# Oxidoreductase, short chain dehydrogenase/reductase family protein (MSMEG_6753), Mycolicibacterium smegmatis

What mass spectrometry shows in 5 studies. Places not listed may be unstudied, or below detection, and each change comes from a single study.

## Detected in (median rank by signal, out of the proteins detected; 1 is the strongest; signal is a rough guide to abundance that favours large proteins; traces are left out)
cultured cells | rank 1700 of 3600 (5 studies, 58 to 2500)

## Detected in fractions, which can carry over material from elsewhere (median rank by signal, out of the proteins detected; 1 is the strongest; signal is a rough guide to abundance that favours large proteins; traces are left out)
cultured cells, ribosomes | rank 200 of 3100 (1 study)

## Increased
Mycolicibacterium smegmatis mc2155 wild-type cultures; zinc-limited vs zinc-replete medium: quantified only in WT zinc-limited (n=3)